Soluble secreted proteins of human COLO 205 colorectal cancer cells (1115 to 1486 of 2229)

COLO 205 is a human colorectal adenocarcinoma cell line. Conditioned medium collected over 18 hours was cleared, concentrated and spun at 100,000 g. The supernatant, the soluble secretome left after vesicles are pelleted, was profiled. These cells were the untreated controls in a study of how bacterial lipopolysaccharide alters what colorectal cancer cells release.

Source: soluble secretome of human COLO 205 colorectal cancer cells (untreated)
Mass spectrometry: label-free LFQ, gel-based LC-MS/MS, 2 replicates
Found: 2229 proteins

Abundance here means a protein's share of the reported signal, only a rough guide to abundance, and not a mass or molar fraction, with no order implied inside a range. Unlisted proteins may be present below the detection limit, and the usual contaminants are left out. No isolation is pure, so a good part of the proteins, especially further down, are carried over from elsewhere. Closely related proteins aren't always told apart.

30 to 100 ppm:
Gene name	Description	Known location
AASDHPPT	L-aminoadipate-semialdehyde dehydrogenase-phosphopantetheinyl transferase	cytoplasm and cytosol
ABCE1	ATP-binding cassette sub-family E member 1	cytoplasm and mitochondrion
ABHD10	Palmitoyl-protein thioesterase ABHD10, mitochondrial	mitochondrion
ACBD3	Golgi resident protein GCP60	Golgi and mitochondrion
ACTR1A	Alpha-centractin	cytoplasm and cytoskeleton
ACYP1	Acylphosphatase-1	
ADD1/ADD2	Alpha-adducin	cytoplasm and cytoskeleton
ADI1	Acireductone dioxygenase	cytoplasm and nucleus
ADISSP	Adipose-secreted signaling protein	secreted
ADSL	Adenylosuccinate lyase	
AGO2	Protein argonaute-2	cytoplasm and p-body
AKR1C1/AKR1C4	Aldo-keto reductase family 1 member C1	cytoplasm and cytosol
ALAD	Delta-aminolevulinic acid dehydratase	cytoplasm and cytosol
ALDH16A1	Aldehyde dehydrogenase family 16 member A1	
ANP32E	Acidic leucine-rich nuclear phosphoprotein 32 family member E	cytoplasm and nucleus
AP1G1	AP-1 complex subunit gamma-1	Golgi and cytoplasmic vesicle
AP1M2	AP-1 complex subunit mu-2	Golgi and cytoplasmic vesicle
AP2A2	AP-2 complex subunit alpha-2	cell membrane and membrane
ARHGAP1	Rho GTPase-activating protein 1	cytoplasm
ARHGAP18	Rho GTPase-activating protein 18	cytoplasm
ARHGEF1	Rho guanine nucleotide exchange factor 1	cytoplasm and membrane
ARRB1	Beta-arrestin-1	cytoplasm and nucleus
ASPH	Aspartyl/asparaginyl beta-hydroxylase	endoplasmic reticulum and sarcoplasmic reticulum membrane
ATF6B	Cyclic AMP-dependent transcription factor ATF-6 beta	endoplasmic reticulum and nucleus
ATP5F1B	ATP synthase F(1) complex subunit beta, mitochondrial	mitochondrion
B4GAT1	Beta-1,4-glucuronyltransferase 1	Golgi
BCAT2	Branched-chain-amino-acid aminotransferase, mitochondrial	mitochondrion
CAMK2D	Calcium/calmodulin-dependent protein kinase type II subunit delta	cell membrane and sarcolemma
CARM1	Histone-arginine methyltransferase CARM1	nucleus and cytoplasm
CBX1	Chromobox protein homolog 1	nucleus
CCDC124	Coiled-coil domain-containing protein 124	cytoplasm and cytoskeleton
CCDC25	Coiled-coil domain-containing protein 25	cell membrane and endomembrane system
CCN1	CCN family member 1	secreted
CCN2	CCN family member 2	secreted and extracellular space
CD276	CD276 antigen	membrane
CD46	Membrane cofactor protein	cytoplasmic vesicle and secretory vesicle
CD63	CD63 antigen	cell membrane and lysosome
CD82	CD82 antigen	cell membrane and cytoplasmic vesicle
CDC73	Parafibromin	nucleus
CFAP20	Cilia- and flagella-associated protein 20	nucleus and cytoplasm
CFD	Complement factor D	secreted
CFL2	Cofilin-2	nucleus and cytoplasm
CHD4	Chromodomain-helicase-DNA-binding protein 4	nucleus and cytoplasm
CHST14	Carbohydrate sulfotransferase 14	Golgi
CIRBP	Cold-inducible RNA-binding protein	nucleus and nucleoplasm
CKMT1A	Creatine kinase U-type, mitochondrial	mitochondrion
CLINT1	Clathrin interactor 1	cytoplasm and perinuclear region
CLIP1	CAP-Gly domain-containing linker protein 1	cytoplasm and cytoskeleton
CNPY3	Protein canopy homolog 3	endoplasmic reticulum
COPS3	COP9 signalosome complex subunit 3	cytoplasm and nucleus
COX6B1	Cytochrome c oxidase subunit 6B1	mitochondrion
CSTF1	Cleavage stimulation factor subunit 1	nucleus
CTBP1	C-terminal-binding protein 1	cytoplasm and nucleus
CTPS1	CTP synthase 1	cytoplasm and cytosol
CTSS	Cathepsin S	lysosome and secreted
CUL3	Cullin-3	nucleus and Golgi
CXCL1	Growth-regulated alpha protein	secreted
DCBLD2	Discoidin, CUB and LCCL domain-containing protein 2	membrane
DCTN2	Dynactin subunit 2	cytoplasm and cytoskeleton
DEK	Protein DEK	nucleus
DFFA	DNA fragmentation factor subunit alpha	cytoplasm
DIABLO	Diablo IAP-binding mitochondrial protein	mitochondrion and cytoplasm
DIP2B	Disco-interacting protein 2 homolog B	cell projection and dendrite
DIS3	Exosome complex exonuclease RRP44	cytoplasm and nucleus
DNAJA1	DnaJ homolog subfamily A member 1	membrane and cytoplasm
DNAJB1	DnaJ homolog subfamily B member 1	cytoplasm and nucleus
DNAJC8	DnaJ homolog subfamily C member 8	nucleus
DNAJC9	DnaJ homolog subfamily C member 9	nucleus and cytoplasm
DUSP3	Dual specificity protein phosphatase 3	nucleus and cytoplasm
DYNC1H1	Cytoplasmic dynein 1 heavy chain 1	cytoplasm and cytoskeleton
ECHS1	Enoyl-CoA hydratase, mitochondrial	mitochondrion
EFNA5	Ephrin-A5	cell membrane and membrane
EFNB2	Ephrin-B2	cell membrane and cell junction
EIF3H	Eukaryotic translation initiation factor 3 subunit H	cytoplasm
ELOC	Elongin-C	nucleus
EMG1	Ribosomal RNA small subunit methyltransferase NEP1	nucleus and nucleolus
EPDR1	Mammalian ependymin-related protein 1	lysosome and secreted
EPS8L1	Epidermal growth factor receptor kinase substrate 8-like protein 1	cytoplasm
EPS8L2	Epidermal growth factor receptor kinase substrate 8-like protein 2	cytoplasm and cell projection
ESYT1	Extended synaptotagmin-1	endoplasmic reticulum and cell membrane
EXOSC7	Exosome complex component RRP42	nucleus and nucleolus
FABP1	Fatty acid-binding protein, liver	cytoplasm
FAM20B	Glycosaminoglycan xylosylkinase	Golgi
FAM3D	Protein FAM3D	secreted
FCGRT	IgG receptor FcRn large subunit p51	cell membrane and endosome membrane
FGFBP1	Fibroblast growth factor-binding protein 1	secreted and extracellular space
FGFBP3	Fibroblast growth factor-binding protein 3	secreted
FLII	Protein flightless-1 homolog	nucleus and cytoplasm
FSCN1	Fascin	cytoplasm and cytosol
G3BP2	Ras GTPase-activating protein-binding protein 2	cytoplasm and stress granule
GAA	Lysosomal alpha-glucosidase	lysosome
GALNS	N-acetylgalactosamine-6-sulfatase	lysosome
GALNT6	Polypeptide N-acetylgalactosaminyltransferase 6	Golgi
GATD3	Glutamine amidotransferase-like class 1 domain-containing protein 3, mitochondrial	mitochondrion
GBA1	Lysosomal acid glucosylceramidase	lysosome
GCHFR	GTP cyclohydrolase 1 feedback regulatory protein	nucleus and cytoplasm
GFUS	GDP-L-fucose synthase	
GMPR2	GMP reductase 2	
GNAI3	Guanine nucleotide-binding protein G(i) subunit alpha-3	cytoplasm and cell membrane
GNPTG	N-acetylglucosamine-1-phosphotransferase subunit gamma	secreted and Golgi
GPS1	COP9 signalosome complex subunit 1	cytoplasm and nucleus
GRHPR	Glyoxylate reductase/hydroxypyruvate reductase	
GSTK1	Glutathione S-transferase kappa 1	peroxisome
HADH	Hydroxyacyl-coenzyme A dehydrogenase, mitochondrial	mitochondrion
HAT1	Histone acetyltransferase type B catalytic subunit	nucleus and mitochondrion
HCFC1/HCFC2	Host cell factor 1	cytoplasm and nucleus
HDAC2	Histone deacetylase 2	nucleus and cytoplasm
HDHD3	Haloacid dehalogenase-like hydrolase domain-containing protein 3	
HGS	Hepatocyte growth factor-regulated tyrosine kinase substrate	cytoplasm and early endosome membrane
HLA-C	HLA class I histocompatibility antigen, C alpha chain	cell membrane and endoplasmic reticulum
HMGCS1	Hydroxymethylglutaryl-CoA synthase, cytoplasmic	cytoplasm
HNRNPUL2	Heterogeneous nuclear ribonucleoprotein U-like protein 2	nucleus
IGF2R	Cation-independent mannose-6-phosphate receptor	Golgi and endosome membrane
IPO9	Importin-9	cytoplasm and nucleus
ITPA	Inosine triphosphate pyrophosphatase	cytoplasm
KIF23	Kinesin-like protein KIF23	nucleus and cytoplasm
KPNA2	Importin subunit alpha-1	cytoplasm and nucleus
KPNA3	Importin subunit alpha-4	cytoplasm and nucleus
KPNA4	Importin subunit alpha-3	cytoplasm and nucleus
LAD1	Ladinin-1	secreted and extracellular space
LAMP1	Lysosome-associated membrane glycoprotein 1	lysosome and endosome membrane
LANCL1	Glutathione S-transferase LANCL1	cytoplasm and cell membrane
LCP1	Plastin-2	cytoplasm and cytoskeleton
LMAN1	Protein ERGIC-53	endoplasmic reticulum and Golgi
LRBA	Lipopolysaccharide-responsive and beige-like anchor protein	cell membrane and endoplasmic reticulum
LRRC47	Leucine-rich repeat-containing protein 47	
LXN	Latexin	cytoplasm
LYAR	Cell growth-regulating nucleolar protein	nucleus and nucleolus
MAN2B2	Epididymis-specific alpha-mannosidase	secreted
MAPK13	Mitogen-activated protein kinase 13	
MARCKS	Myristoylated alanine-rich C-kinase substrate	cell membrane and cytoplasm
MARS1	Methionine--tRNA ligase, cytoplasmic	cytoplasm and cytosol
MBTPS1	Membrane-bound transcription factor site-1 protease	endoplasmic reticulum and Golgi
MCM5	DNA replication licensing factor MCM5	nucleus and chromosome
MCM7	DNA replication licensing factor MCM7	nucleus and chromosome
MEMO1	Protein MEMO1	
METAP1	Methionine aminopeptidase 1	cytoplasm
MGP	Matrix Gla protein	secreted
MRTO4	mRNA turnover protein 4 homolog	nucleus and nucleolus
MTPN	Myotrophin	cytoplasm and nucleus
MYO18A	Unconventional myosin-XVIIIa	Golgi and cytoplasm
NAA10/NAA11	N-alpha-acetyltransferase 10	cytoplasm and nucleus
NAA25	N-alpha-acetyltransferase 25, NatB auxiliary subunit	cytoplasm
NAGK	N-acetyl-D-glucosamine kinase	
NCBP1	Nuclear cap-binding protein subunit 1	nucleus and cytoplasm
NCKAP1/NCKAP1L	Nck-associated protein 1	cell membrane and cell projection
NDNF	Protein NDNF	secreted
NECTIN4	Nectin-4	cell membrane and cell junction
NHERF2	Na(+)/H(+) exchange regulatory cofactor NHE-RF2	endomembrane system and nucleus
NHP2	H/ACA ribonucleoprotein complex subunit 2	nucleus and nucleolus
NIT1	Deaminated glutathione amidase	mitochondrion and cytoplasm
NNMT	Nicotinamide N-methyltransferase	cytoplasm
NOLC1	Nucleolar and coiled-body phosphoprotein 1	nucleus and nucleolus
NPM3	Nucleoplasmin-3	nucleus and nucleolus
NR2C2AP	Nuclear receptor 2C2-associated protein	nucleus
NSUN2	RNA cytosine C(5)-methyltransferase NSUN2	nucleus and nucleolus
NT5C	5'(3')-deoxyribonucleotidase, cytosolic type	cytoplasm
NT5C3A	Cytosolic 5'-nucleotidase 3A	cytoplasm and endoplasmic reticulum
NT5E	5'-nucleotidase	cell membrane
NUCKS1	Nuclear ubiquitous casein and cyclin-dependent kinase substrate 1	nucleus and chromosome
NUDCD1	NudC domain-containing protein 1	cytoplasm and nucleus
NUDCD2	NudC domain-containing protein 2	chromosome and centromere
NUDT1	Oxidized purine nucleoside triphosphate hydrolase	cytoplasm and cytosol
NUDT9	ADP-ribose pyrophosphatase, mitochondrial	mitochondrion
NXN	Nucleoredoxin	cytoplasm and cytosol
PABPC4/PABPC4L	Polyadenylate-binding protein 4	cytoplasm
PABPN1/BCL2L2/PABPN1L	Polyadenylate-binding protein 2	nucleus and cytoplasm
PACSIN2	Protein kinase C and casein kinase substrate in neurons protein 2	cytoplasm and cytoskeleton
PAIP1	Polyadenylate-binding protein-interacting protein 1	cytoplasm
PAK1	Serine/threonine-protein kinase PAK 1	cytoplasm and cell junction
PAXX	Protein PAXX	nucleus and chromosome
PCOLCE2	Procollagen C-endopeptidase enhancer 2	secreted
PDAP1	28 kDa heat- and acid-stable phosphoprotein	
PDCD6	Programmed cell death protein 6	endoplasmic reticulum and cytoplasmic vesicle
PDGFC	Platelet-derived growth factor C	cytoplasm and cytosol
PDLIM1	PDZ and LIM domain protein 1	cytoplasm and cytoskeleton
PFN2	Profilin-2	cytoplasm and cytoskeleton
PGM3	Phosphoacetylglucosamine mutase	
PHF5A	PHD finger-like domain-containing protein 5A	nucleus
PITPNA	Phosphatidylinositol transfer protein alpha isoform	cytoplasm and nucleus
PLA2G15	Lysosomal phospholipase A and acyltransferase	lysosome and secreted
PLPBP	Pyridoxal phosphate homeostasis protein	
PLRG1	Pleiotropic regulator 1	nucleus
PLSCR1	Phospholipid scramblase 1	cell membrane and nucleus
PMM2	Phosphomannomutase 2	cytoplasm
POFUT1	GDP-fucose protein O-fucosyltransferase 1	endoplasmic reticulum
POTEE/POTEKP	POTE ankyrin domain family member E	
PPA2	Inorganic pyrophosphatase 2, mitochondrial	mitochondrion
PPIC	Peptidyl-prolyl cis-trans isomerase C	cytoplasm
PPID	Peptidyl-prolyl cis-trans isomerase D	cytoplasm and nucleus
PPIL3	Peptidyl-prolyl cis-trans isomerase-like 3	
PPP2R2A/PPP2R2C/PPP2R2B	Serine/threonine-protein phosphatase 2A 55 kDa regulatory subunit B alpha isoform	
PPP2R5C	Serine/threonine-protein phosphatase 2A 56 kDa regulatory subunit gamma isoform	nucleus and chromosome
PPP3CA	Protein phosphatase 3 catalytic subunit alpha	cytoplasm and cell membrane
PPP6C	Serine/threonine-protein phosphatase 6 catalytic subunit	mitochondrion and cytoplasm
PPT2	Lysosomal thioesterase PPT2	lysosome
PRPF8	Pre-mRNA-processing-splicing factor 8	nucleus
PRSS23	Serine protease 23	secreted
PSMB10	Proteasome subunit beta type-10	cytoplasm and nucleus
PSMC1	26S proteasome regulatory subunit 4	cytoplasm and nucleus
PSMD10	26S proteasome non-ATPase regulatory subunit 10	cytoplasm and nucleus
PSMD12	26S proteasome non-ATPase regulatory subunit 12	
PSMD14	26S proteasome non-ATPase regulatory subunit 14	
PSMD4	26S proteasome non-ATPase regulatory subunit 4	
PSMG2	Proteasome assembly chaperone 2	nucleus
PURB/PURG	Transcriptional regulator protein Pur-beta	nucleus
PUS7	Pseudouridylate synthase 7 homolog	nucleus
QNG1	Queuosine 5'-phosphate N-glycosylase/hydrolase	
QSOX2	Sulfhydryl oxidase 2	membrane and secreted
RAB10/RAB15	Ras-related protein Rab-10	cytoplasmic vesicle membrane and Golgi
RAB14	Ras-related protein Rab-14	recycling endosome and early endosome membrane
RAE1	mRNA export factor RAE1	cytoplasm and nucleus
RALA	Ras-related protein Ral-A	cell membrane and cleavage furrow
RANGAP1	Ran GTPase-activating protein 1	cytoplasm and nucleus
RBM25	RNA-binding protein 25	nucleus and cytoplasm
RBP1	Retinol-binding protein 1	cytoplasm and lipid droplet
RBX1	E3 ubiquitin-protein ligase RBX1	cytoplasm and nucleus
REEP5	Receptor expression-enhancing protein 5	endoplasmic reticulum and sarcoplasmic reticulum membrane
ROR1	Inactive tyrosine-protein kinase transmembrane receptor ROR1	membrane and cell projection
RPA1	Replication protein A 70 kDa DNA-binding subunit	nucleus and pml body
RPA2	Replication protein A 32 kDa subunit	nucleus and pml body
RPIA	Ribose-5-phosphate isomerase	
RPL17	Large ribosomal subunit protein uL22	cytoplasm
RPL23	Large ribosomal subunit protein uL14	cytoplasm
RPL27	Large ribosomal subunit protein eL27	cytoplasm and cytosol
RPL29	Large ribosomal subunit protein eL29	cytoplasm
RPL7	Large ribosomal subunit protein uL30	cytoplasm
RPL7A	Large ribosomal subunit protein eL8	cytoplasm
RPS10/RPS10P5	Small ribosomal subunit protein eS10	cytoplasm and nucleus
RPS2	Small ribosomal subunit protein uS5	cytoplasm and nucleus
RPS21	Small ribosomal subunit protein eS21	cytoplasm and cytosol
RPS26/RPS26P11	Small ribosomal subunit protein eS26	cytoplasm and cytosol
RRM1	Ribonucleoside-diphosphate reductase large subunit	cytoplasm
RRP9	U3 small nucleolar RNA-interacting protein 2	nucleus and nucleolus
RSU1	Ras suppressor protein 1	
S100A14	Protein S100-A14	cytoplasm
SAFB	Scaffold attachment factor B1	nucleus
SAFB2	Scaffold attachment factor B2	cytoplasm and nucleus
SART3	Spliceosome associated factor 3, U4/U6 recycling protein	nucleus and nucleoplasm
SBSPON	Somatomedin-B and thrombospondin type-1 domain-containing protein	secreted and extracellular space
SCPEP1	Retinoid-inducible serine carboxypeptidase	secreted
SDC1	Syndecan-1	membrane and secreted
SDHA	Succinate dehydrogenase [ubiquinone] flavoprotein subunit, mitochondrial	mitochondrion
SEC13	Protein SEC13 homolog	cytoplasmic vesicle and copii-coated vesicle membrane
SEC22B	Vesicle-trafficking protein SEC22b	endoplasmic reticulum and Golgi
SEMA4G	Semaphorin-4G	cell membrane
SEMA7A	Semaphorin-7A	cell membrane
SERINC5	Serine incorporator 5	cell membrane and cytoplasm
SEZ6L2	Seizure 6-like protein 2	cell membrane and endoplasmic reticulum
SGTA	Small glutamine-rich tetratricopeptide repeat-containing protein alpha	cytoplasm and nucleus
SH3KBP1	SH3 domain-containing kinase-binding protein 1	cytoplasm and cytoskeleton
SIAE	Sialate O-acetylesterase	lysosome and cytoplasm
SIL1	Nucleotide exchange factor SIL1	endoplasmic reticulum
SMPDL3A	Cyclic GMP-AMP phosphodiesterase SMPDL3A	secreted
SMU1	WD40 repeat-containing protein SMU1	cytoplasm and nucleus
SNRPA1	U2 small nuclear ribonucleoprotein A'	nucleus
SNRPF	Small nuclear ribonucleoprotein F	cytoplasm and cytosol
SNTB1	Beta-1-syntrophin	cell membrane and sarcolemma
SNX2	Sorting nexin-2	early endosome membrane and cell projection
SNX3	Sorting nexin-3	early endosome and cytoplasmic vesicle
SNX5	Sorting nexin-5	endosome and early endosome
SPR	Sepiapterin reductase	cytoplasm
SRC	Proto-oncogene tyrosine-protein kinase Src	cell membrane and mitochondrion
SRRT	Serrate RNA effector molecule homolog	nucleus and nucleoplasm
SRSF6	Serine/arginine-rich splicing factor 6	nucleus
SRSF9	Serine/arginine-rich splicing factor 9	nucleus
STAG2	Cohesin subunit SA-2	nucleus and chromosome
STAM	Signal transducing adapter molecule 1	cytoplasm and early endosome membrane
STAT1	Signal transducer and activator of transcription 1-alpha/beta	cytoplasm and nucleus
STX7	Syntaxin-7	early endosome membrane
SUMF2	Inactive C-alpha-formylglycine-generating enzyme 2	endoplasmic reticulum
SUPT5H	Transcription elongation factor SPT5	nucleus
SUPT6H	Transcription elongation factor SPT6	nucleus
TIGAR	Fructose-2,6-bisphosphatase TIGAR	cytoplasm and nucleus
TNPO1	Transportin-1	cytoplasm and nucleus
TNPO3	Transportin-3	nucleus and cytoplasm
TRIM25	E3 ubiquitin/ISG15 ligase TRIM25	cytoplasm and stress granule
TRIP10	Cdc42-interacting protein 4	cytoplasm and cytoskeleton
TSPAN6	Tetraspanin-6	membrane
TTLL12	Tubulin--tyrosine ligase-like protein 12	cytoplasm and midbody
TUBA1C	Tubulin alpha-1C chain	cytoplasm and cytoskeleton
TXNDC12	Thioredoxin domain-containing protein 12	endoplasmic reticulum
UBAP2L	Ubiquitin-associated protein 2-like	nucleus and chromosome
UBE2E2	Ubiquitin-conjugating enzyme E2 E2	
UBE2S	Ubiquitin-conjugating enzyme E2 S	
UBE2Z	Ubiquitin-conjugating enzyme E2 Z	cytoplasm and nucleus
UBLCP1	Ubiquitin-like domain-containing CTD phosphatase 1	nucleus
UBR4	E3 ubiquitin-protein ligase UBR4	cytoplasm and cytoskeleton
UFD1	Ubiquitin recognition factor in ER-associated degradation protein 1	nucleus and cytoplasm
UXS1	UDP-glucuronic acid decarboxylase 1	Golgi
VLDLR	Very low-density lipoprotein receptor	cell membrane and membrane
VPS28	Vacuolar protein sorting-associated protein 28 homolog	cell membrane and late endosome membrane
VTA1	Vacuolar protein sorting-associated protein VTA1 homolog	cytoplasm and endosome membrane
WDR12	Ribosome biogenesis protein WDR12	nucleus and nucleolus
WDR33	pre-mRNA 3' end processing protein WDR33	nucleus
WDR5	WD repeat-containing protein 5	nucleus
YBX3	Y-box-binding protein 3	cytoplasm and nucleus
YES1/FGR	Tyrosine-protein kinase Yes	cell membrane and cytoplasm
ZNF207	BUB3-interacting and GLEBS motif-containing protein ZNF207	nucleus and chromosome
ZNF706	Zinc finger protein 706	cytoplasm and nucleus

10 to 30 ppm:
Gene name	Protein name	Known location
ADAP1	Arf-GAP with dual PH domain-containing protein 1	nucleus and cytoplasm
ADPGK	ADP-dependent glucokinase	secreted
AIMP2	Aminoacyl tRNA synthase complex-interacting multifunctional protein 2	cytoplasm and cytosol
APIP	Methylthioribulose-1-phosphate dehydratase	cytoplasm
B3GALT6	Beta-1,3-galactosyltransferase 6	Golgi
CADM4	Cell adhesion molecule 4	membrane
CAPN2	Calpain-2 catalytic subunit	cytoplasm and cell membrane
CASP3	Caspase-3	cytoplasm
CCAR2	Cell cycle and apoptosis regulator protein 2	nucleus and cytoplasm
CDK1	Cyclin-dependent kinase 1	nucleus and cytoplasm
COPS8	COP9 signalosome complex subunit 8	cytoplasm and nucleus
CRIP2	Cysteine-rich protein 2	
CTBS	Di-N-acetylchitobiase	lysosome
CTH	Cystathionine gamma-lyase	cytoplasm
CUL4B	Cullin-4B	cytoplasm and nucleus
CUTA	Protein CutA	
CYB5A	Cytochrome b5	endoplasmic reticulum and microsome membrane
DBNL	Drebrin-like protein	cytoplasm and cytoskeleton
DDX21/DDX50	Nucleolar RNA helicase 2	nucleus and nucleolus
DDX23	Probable ATP-dependent RNA helicase DDX23	nucleus and chromosome
DDX46	Probable ATP-dependent RNA helicase DDX46	nucleus and cajal body
DRG1	Developmentally-regulated GTP-binding protein 1	nucleus and cytoplasm
DTD2	D-aminoacyl-tRNA deacylase 2	cytoplasm
ERBB2/ERBB4	Receptor tyrosine-protein kinase erbB-2	cell membrane and cell projection
EXTL2	Exostosin-like 2	endoplasmic reticulum and secreted
FURIN	Furin	Golgi and cell membrane
GALK2	N-acetylgalactosamine kinase	
GALNT2	Polypeptide N-acetylgalactosaminyltransferase 2	Golgi and secreted
GCLM	Glutamate--cysteine ligase regulatory subunit	
GIPC2	PDZ domain-containing protein GIPC2	cytoplasm
GLTP	Glycolipid transfer protein	cytoplasm
GOLM1	Golgi membrane protein 1	Golgi
HAGH	Hydroxyacylglutathione hydrolase, mitochondrial	mitochondrion and cytoplasm
HDLBP	Vigilin	cytoplasm and nucleus
HIBADH	3-hydroxyisobutyrate dehydrogenase, mitochondrial	mitochondrion
HLA-B	HLA class I histocompatibility antigen, B alpha chain	cell membrane and endoplasmic reticulum
KYAT3	Kynurenine--oxoglutarate transaminase 3	
LARP1/LARP1B	La-related protein 1	cytoplasm and cytoplasmic granule
MATN2	Matrilin-2	secreted
METAP2	Methionine aminopeptidase 2	cytoplasm
MINK1	Misshapen-like kinase 1	cytoplasm and postsynaptic density
MRPL12	Large ribosomal subunit protein bL12m	mitochondrion
NBL1	Neuroblastoma suppressor of tumorigenicity 1	secreted
NTN4	Netrin-4	secreted and extracellular space
NUP37	Nucleoporin Nup37	chromosome and centromere
PBDC1	Protein PBDC1	
PCSK6	Proprotein convertase subtilisin/kexin type 6	secreted and endoplasmic reticulum
PLA2G2A	Phospholipase A2, membrane associated	secreted and cell membrane
PLXNB1	Plexin-B1	cell membrane and secreted
PLXND1	Plexin-D1	cell membrane and cell projection
PPCS	Phosphopantothenate--cysteine ligase	
PRMT5	Protein arginine N-methyltransferase 5	cytoplasm and nucleus
PSMD8	26S proteasome non-ATPase regulatory subunit 8	
PURA	Transcriptional activator protein Pur-alpha	nucleus
QPCTL	Glutaminyl-peptide cyclotransferase-like protein	Golgi
RAB21	Ras-related protein Rab-21	endoplasmic reticulum and Golgi
RECQL	ATP-dependent DNA helicase Q1	nucleus
RPL15	Large ribosomal subunit protein eL15	cytoplasm
RPL19	Large ribosomal subunit protein eL19	cytoplasm
RPL26	Large ribosomal subunit protein uL24	cytoplasm
RPL4	Large ribosomal subunit protein uL4	cytoplasm
RPS5	Small ribosomal subunit protein uS7	cytoplasm and nucleus
SEMA3E	Semaphorin-3E	secreted
SMARCC2	SWI/SNF complex subunit SMARCC2	nucleus
TBL1XR1/TBL1X/TBL1Y	F-box-like/WD repeat-containing protein TBL1XR1	nucleus
TPMT	Thiopurine S-methyltransferase	cytoplasm
TRA2B	Transformer-2 protein homolog beta	nucleus
UBA3	NEDD8-activating enzyme E1 catalytic subunit	
USP9X	Ubiquitin carboxyl-terminal hydrolase 9X	cytoplasm and cytosol
VAPB	Vesicle-associated membrane protein-associated protein B/C	endoplasmic reticulum
VPS37B	Vacuolar protein sorting-associated protein 37B	late endosome membrane
YTHDF2	YTH domain-containing family protein 2	cytoplasm and cytosol